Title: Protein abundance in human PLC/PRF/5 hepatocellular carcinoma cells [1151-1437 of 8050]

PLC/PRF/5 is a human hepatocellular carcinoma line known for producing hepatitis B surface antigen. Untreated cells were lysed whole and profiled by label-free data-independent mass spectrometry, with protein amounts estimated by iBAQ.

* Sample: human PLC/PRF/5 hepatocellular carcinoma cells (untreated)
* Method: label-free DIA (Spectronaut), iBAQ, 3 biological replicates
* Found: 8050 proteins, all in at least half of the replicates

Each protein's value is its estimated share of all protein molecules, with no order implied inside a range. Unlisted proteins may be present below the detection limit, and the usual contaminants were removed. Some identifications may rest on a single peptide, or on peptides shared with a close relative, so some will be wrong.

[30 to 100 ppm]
* AACS (Acetoacetyl-CoA synthetase)
* ABCF2 (ATP-binding cassette sub-family F member 2)
* ABHD14B (Putative protein-lysine deacylase ABHD14B)
* ACAA1 (3-ketoacyl-CoA thiolase, peroxisomal)
* ACADSB (Short/branched chain specific acyl-CoA dehydrogenase, mitochondrial)
* ACBD5 (Acyl-CoA-binding domain-containing protein 5)
* ACO2 (Aconitate hydratase, mitochondrial)
* ACTR1B (Beta-centractin)
* ACY1 (Aminoacylase-1)
* AGMAT (Guanidino acid hydrolase, mitochondrial)
* AGT (Angiotensinogen)
* AKR1B1 (Aldo-keto reductase family 1 member B1)
* AKR1C3 (Aldo-keto reductase family 1 member C3)
* ALDH4A1 (Delta-1-pyrroline-5-carboxylate dehydrogenase, mitochondrial)
* AP1M1 (AP-1 complex subunit mu-1)
* AP2A1 (AP-2 complex subunit alpha-1)
* AP3S1 (AP-3 complex subunit sigma-1)
* ARHGEF10L (Rho guanine nucleotide exchange factor 10-like protein)
* ARL6IP5 (PRA1 family protein 3)
* ASAH1 (Acid ceramidase)
* ASL (Argininosuccinate lyase)
* ASPH (Aspartyl/asparaginyl beta-hydroxylase)
* ATL3 (Atlastin-3)
* ATOX1 (Copper transport protein ATOX1)
* ATP1B3 (Sodium/potassium-transporting ATPase subunit beta-3)
* ATP6V1G1 (V-type proton ATPase subunit G 1)
* ATXN2L (Ataxin-2-like protein)
* BAG2 (BAG family molecular chaperone regulator 2)
* BIN1 (Myc box-dependent-interacting protein 1)
* BLMH (Bleomycin hydrolase)
* BSG (Basigin)
* C11orf98 (Uncharacterized protein C11orf98)
* CAST (Calpastatin)
* CBX5 (Chromobox protein homolog 5)
* CCDC25 (Coiled-coil domain-containing protein 25)
* CCL20 (C-C motif chemokine 20)
* CD2AP (CD2-associated protein)
* CDC123 (Translation initiation factor eIF2 assembly protein)
* CDK1 (Cyclin-dependent kinase 1)
* CLIC4 (Chloride intracellular channel protein 4)
* CLNS1A (Methylosome subunit pICln)
* CLTA (Clathrin light chain A)
* CNTN1 (Contactin-1)
* COA3 (Cytochrome c oxidase assembly factor 3 homolog, mitochondrial)
* COASY (Bifunctional coenzyme A synthase)
* COMMD5 (COMM domain-containing protein 5)
* COPS2 (COP9 signalosome complex subunit 2)
* COPS8 (COP9 signalosome complex subunit 8)
* COTL1 (Coactosin-like protein)
* COX6B1 (Cytochrome c oxidase subunit 6B1)
* CREB1 (Cyclic AMP-responsive element-binding protein 1)
* CRTAP (Cartilage-associated protein)
* CSDE1 (Cold shock domain-containing protein E1)
* CSNK2A2 (Casein kinase II subunit alpha')
* CTPS1 (CTP synthase 1)
* CTSB (Cathepsin B)
* CTSL (Procathepsin L)
* DARS2 (Aspartate--tRNA ligase, mitochondrial)
* DBNL (Drebrin-like protein)
* DCTN1 (Dynactin subunit 1)
* DCTN3 (Dynactin subunit 3)
* DDAH2 (Putative hydrolase DDAH2)
* DDRGK1 (DDRGK domain-containing protein 1)
* DDX19A (ATP-dependent RNA helicase DDX19A)
* DDX23 (Probable ATP-dependent RNA helicase DDX23)
* DDX27 (Probable ATP-dependent RNA helicase DDX27)
* DDX39A (ATP-dependent RNA helicase DDX39A)
* DDX46 (Probable ATP-dependent RNA helicase DDX46)
* DDX47 (Probable ATP-dependent RNA helicase DDX47)
* DIABLO (Diablo IAP-binding mitochondrial protein)
* DKC1 (H/ACA ribonucleoprotein complex subunit DKC1)
* DNAJA2 (DnaJ homolog subfamily A member 2)
* DNAJC9 (DnaJ homolog subfamily C member 9)
* DNM2 (Dynamin-2)
* DUT (Deoxyuridine 5'-triphosphate nucleotidohydrolase, mitochondrial)
* DYNC1I2 (Cytoplasmic dynein 1 intermediate chain 2)
* DYNC1LI1 (Cytoplasmic dynein 1 light intermediate chain 1)
* EBNA1BP2 (Probable rRNA-processing protein EBP2)
* EFHD2 (EF-hand domain-containing protein D2)
* EHD4 (EH domain-containing protein 4)
* EIF2AK2 (Interferon-induced, double-stranded RNA-activated protein kinase)
* EIF2B1 (Translation initiation factor eIF2B subunit alpha)
* EIF3M (Eukaryotic translation initiation factor 3 subunit M)
* EIF4G2 (Eukaryotic translation initiation factor 4 gamma 2)
* EMC7 (Endoplasmic reticulum membrane protein complex subunit 7)
* ENSA (Alpha-endosulfine)
* EPB41L2 (Band 4.1-like protein 2)
* EPHX1 (Epoxide hydrolase 1)
* EPS8 (Epidermal growth factor receptor kinase substrate 8)
* ERLIN1 (Erlin-1)
* F11R (Junctional adhesion molecule A)
* FAF1 (FAS-associated factor 1)
* FAM107B (Protein FAM107B)
* FAM162A (Protein FAM162A)
* FKBP10 (Peptidyl-prolyl cis-trans isomerase FKBP10)
* FKBP9 (Peptidyl-prolyl cis-trans isomerase FKBP9)
* GALM (Galactose mutarotase)
* GATM (Glycine amidinotransferase, mitochondrial)
* GBA1 (Lysosomal acid glucosylceramidase)
* GCLC (Glutamate--cysteine ligase catalytic subunit)
* GDF15 (Growth/differentiation factor 15)
* GDI1 (Rab GDP dissociation inhibitor alpha)
* GFM1 (Elongation factor G, mitochondrial)
* GGH (Gamma-glutamyl hydrolase)
* GIPC1 (PDZ domain-containing protein GIPC1)
* GMPS (GMP synthase [glutamine-hydrolyzing])
* GNAS (Guanine nucleotide-binding protein G(s) subunit alpha isoforms short)
* GNE (Bifunctional UDP-N-acetylglucosamine 2-epimerase/N-acetylmannosamine kinase)
* GNS (N-acetylglucosamine-6-sulfatase)
* GOLT1B (Vesicle transport protein GOT1B)
* GPD2 (Glycerol-3-phosphate dehydrogenase, mitochondrial)
* GPS1 (COP9 signalosome complex subunit 1)
* GRPEL1 (GrpE protein homolog 1, mitochondrial)
* GRWD1 (Glutamate-rich WD repeat-containing protein 1)
* GTF2F2 (General transcription factor IIF subunit 2)
* HCCS (Holocytochrome c-type synthase)
* HDAC1 (Histone deacetylase 1)
* HEBP1 (Heme-binding protein 1)
* HIBADH (3-hydroxyisobutyrate dehydrogenase, mitochondrial)
* HKDC1 (Hexokinase HKDC1)
* HMBS (Porphobilinogen deaminase)
* HMGN4 (High mobility group nucleosome-binding domain-containing protein 4)
* HNRNPUL1 (Heterogeneous nuclear ribonucleoprotein U-like protein 1)
* HSP90AB4P (Putative heat shock protein HSP 90-beta 4)
* HSPBP1 (Hsp70-binding protein 1)
* IDE (Insulin-degrading enzyme)
* IDH3B (Isocitrate dehydrogenase [NAD] subunit beta, mitochondrial)
* IGBP1 (Immunoglobulin-binding protein 1)
* IGF2BP2 (Insulin-like growth factor 2 mRNA-binding protein 2)
* IMPA1 (Inositol monophosphatase 1)
* IPO7 (Importin-7)
* ISOC1 (Isochorismatase domain-containing protein 1)
* ISYNA1 (Inositol-3-phosphate synthase 1)
* KYNU (Kynureninase)
* LAMP2 (Lysosome-associated membrane glycoprotein 2)
* LMCD1 (LIM and cysteine-rich domains protein 1)
* LPGAT1 (Acyl-CoA:lysophosphatidylglycerol acyltransferase 1)
* LRRC40 (Leucine-rich repeat-containing protein 40)
* LSM7 (U6 snRNA-associated Sm-like protein LSm7)
* LYPLA2 (Acyl-protein thioesterase 2)
* MAN1A1 (Mannosyl-oligosaccharide 1,2-alpha-mannosidase IA)
* MAP1LC3A (Microtubule-associated protein 1 light chain 3 alpha)
* MAT1A (S-adenosylmethionine synthase isoform type-1)
* MCCC2 (Methylcrotonoyl-CoA carboxylase beta chain, mitochondrial)
* MCM2 (DNA replication licensing factor MCM2)
* MCM6 (DNA replication licensing factor MCM6)
* ME2 (NAD-dependent malic enzyme, mitochondrial)
* METTL1 (tRNA (guanine-N(7)-)-methyltransferase)
* MLEC (Malectin)
* MPC2 (Mitochondrial pyruvate carrier 2)
* MRPL11 (Large ribosomal subunit protein uL11m)
* MRPL15 (Large ribosomal subunit protein uL15m)
* MRPL17 (Large ribosomal subunit protein bL17m)
* MRPS23 (Small ribosomal subunit protein mS23)
* MRPS28 (Small ribosomal subunit protein bS1m)
* MSH2 (DNA mismatch repair protein Msh2)
* MTHFSD (Methenyltetrahydrofolate synthase domain-containing protein)
* MTPN (Myotrophin)
* MVD (Diphosphomevalonate decarboxylase)
* MYCBP (c-Myc-binding protein)
* MYL6B (Myosin light chain 6B)
* MYO1E (Unconventional myosin-Ie)
* NAGK (N-acetyl-D-glucosamine kinase)
* NAPG (Gamma-soluble NSF attachment protein)
* NCLN (BOS complex subunit NCLN)
* NDUFA5 (NADH dehydrogenase [ubiquinone] 1 alpha subcomplex subunit 5)
* NDUFS1 (NADH-ubiquinone oxidoreductase 75 kDa subunit, mitochondrial)
* NDUFS2 (NADH dehydrogenase [ubiquinone] iron-sulfur protein 2, mitochondrial)
* NDUFV1 (NADH dehydrogenase [ubiquinone] flavoprotein 1, mitochondrial)
* NIFK (MKI67 FHA domain-interacting nucleolar phosphoprotein)
* NIP7 (60S ribosome subunit biogenesis protein NIP7 homolog)
* NIT1 (Deaminated glutathione amidase)
* NKRF (NF-kappa-B-repressing factor)
* NNT (NAD(P) transhydrogenase, mitochondrial)
* NOP56 (Nucleolar protein 56)
* NUDCD1 (NudC domain-containing protein 1)
* NUDT3 (Diphosphoinositol polyphosphate phosphohydrolase 1)
* NUP43 (Nucleoporin Nup43)
* OSBP (Oxysterol-binding protein 1)
* P3H1 (Prolyl 3-hydroxylase 1)
* PABPC4 (Polyadenylate-binding protein 4)
* PAFAH1B1 (Platelet-activating factor acetylhydrolase IB subunit beta)
* PAWR (PRKC apoptosis WT1 regulator protein)
* PC (Pyruvate carboxylase, mitochondrial)
* PDCD10 (Programmed cell death protein 10)
* PDIA5 (Protein disulfide-isomerase A5)
* PFAS (Phosphoribosylformylglycinamidine synthase)
* PGM2 (Phosphopentomutase)
* PHF5A (PHD finger-like domain-containing protein 5A)
* PITPNB (Phosphatidylinositol transfer protein beta isoform)
* PLP2 (Proteolipid protein 2)
* PLPBP (Pyridoxal phosphate homeostasis protein)
* PNPT1 (Polyribonucleotide nucleotidyltransferase 1, mitochondrial)
* POLDIP2 (Polymerase delta-interacting protein 2)
* PPCS (Phosphopantothenate--cysteine ligase)
* PPP1CB (Serine/threonine-protein phosphatase PP1-beta catalytic subunit)
* PPP1R7 (Protein phosphatase 1 regulatory subunit 7)
* PPT1 (Palmitoyl-protein thioesterase 1)
* PRKRA (Interferon-inducible double-stranded RNA-dependent protein kinase activator A)
* PRPF8 (Pre-mRNA-processing-splicing factor 8)
* PRRC1 (Protein PRRC1)
* PSMD9 (26S proteasome non-ATPase regulatory subunit 9)
* PSMG2 (Proteasome assembly chaperone 2)
* PSPC1 (Paraspeckle component 1)
* RAB13 (Ras-related protein Rab-13)
* RABIF (Guanine nucleotide exchange factor MSS4)
* RAE1 (mRNA export factor RAE1)
* RBBP7 (Histone-binding protein RBBP7)
* RBM12 (RNA-binding protein 12)
* RBM4B (RNA-binding protein 4B)
* RCN1 (Reticulocalbin-1)
* RDH11 (Retinol dehydrogenase 11)
* RELA (Transcription factor p65)
* REXO2 (Oligoribonuclease, mitochondrial)
* RFC4 (Replication factor C subunit 4)
* ROBO1 (Roundabout homolog 1)
* ROMO1 (Reactive oxygen species modulator 1)
* RPA3 (Replication protein A 14 kDa subunit)
* RPF2 (Ribosome production factor 2 homolog)
* RPRD1B (Regulation of nuclear pre-mRNA domain-containing protein 1B)
* RPS27A (Ubiquitin-ribosomal protein eS31 fusion protein)
* SAFB2 (Scaffold attachment factor B2)
* SAR1B (Small COPII coat GTPase SAR1B)
* SDF2L1 (Stromal cell-derived factor 2-like protein 1)
* SEC62 (Translocation protein SEC62)
* SERPINB8 (Serpin B8)
* SFN (14-3-3 protein sigma)
* SH3BGRL (Adapter SH3BGRL)
* SH3GL1 (Endophilin-A2)
* SHTN1 (Shootin-1)
* SKP1 (S-phase kinase-associated protein 1)
* SLC25A10 (Mitochondrial dicarboxylate carrier)
* SLC25A15 (Mitochondrial ornithine transporter 1)
* SLC35A4 (SLC35A4 upstream open reading frame protein)
* SMAP1 (Stromal membrane-associated protein 1)
* SMIM20 (Small integral membrane protein 20)
* SNRNP200 (U5 small nuclear ribonucleoprotein 200 kDa helicase)
* SNRNP40 (U5 small nuclear ribonucleoprotein 40 kDa protein)
* SRP72 (Signal recognition particle subunit SRP72)
* STAU1 (Double-stranded RNA-binding protein Staufen homolog 1)
* STK24 (Serine/threonine-protein kinase 24)
* SUCLA2 (Succinate--CoA ligase [ADP-forming] subunit beta, mitochondrial)
* SUCLG2 (Succinate--CoA ligase [GDP-forming] subunit beta, mitochondrial)
* SUPT16H (FACT complex subunit SPT16)
* SUPT6H (Transcription elongation factor SPT6)
* SYAP1 (Synapse-associated protein 1)
* TBCE (Tubulin-specific chaperone E)
* TCERG1 (Transcription elongation regulator 1)
* TGFBR2 (TGF-beta receptor type-2)
* THRAP3 (Thyroid hormone receptor-associated protein 3)
* TIA1 (Cytotoxic granule associated RNA binding protein TIA1)
* TIMM50 (Mitochondrial import inner membrane translocase subunit TIM50)
* TIPRL (TIP41-like protein)
* TMEM128 (Transmembrane protein 128)
* TMEM256 (Transmembrane protein 256)
* TMEM33 (Transmembrane protein 33)
* TMT1A (Thiol S-methyltransferase TMT1A)
* TNPO1 (Transportin-1)
* TOMM34 (Mitochondrial import receptor subunit TOM34)
* TOMM70 (Mitochondrial import receptor subunit TOM70)
* TOP2A (DNA topoisomerase 2-alpha)
* TPD52 (Tumor protein D52)
* TPP1 (Tripeptidyl-peptidase 1)
* TRAPPC1 (Trafficking protein particle complex subunit 1)
* TRIM25 (E3 ubiquitin/ISG15 ligase TRIM25)
* TRMT10C (tRNA methyltransferase 10 homolog C)
* TSFM (Elongation factor Ts, mitochondrial)
* TTLL12 (Tubulin--tyrosine ligase-like protein 12)
* UAP1 (UDP-N-acetylhexosamine pyrophosphorylase)
* UBAP2L (Ubiquitin-associated protein 2-like)
* UBE2Z (Ubiquitin-conjugating enzyme E2 Z)
* UFL1 (E3 UFM1-protein ligase 1)
* UMPS (Uridine 5'-monophosphate synthase)
* UPF1 (Regulator of nonsense transcripts 1)
* UQCRB (Cytochrome b-c1 complex subunit 7)
* UQCRC2 (Cytochrome b-c1 complex subunit 2, mitochondrial)
* UQCRQ (Cytochrome b-c1 complex subunit 8)
* UROD (Uroporphyrinogen decarboxylase)
* UTP18 (U3 small nucleolar RNA-associated protein 18 homolog)
* VBP1 (Prefoldin subunit 3)
* VPS25 (Vacuolar protein-sorting-associated protein 25)
* VPS35 (Vacuolar protein sorting-associated protein 35)
* VRK1 (Serine/threonine-protein kinase VRK1)
* WBP11 (WW domain-binding protein 11)
* XPO1 (Exportin-1)
* YKT6 (Synaptobrevin homolog YKT6)
* ZNF207 (BUB3-interacting and GLEBS motif-containing protein ZNF207)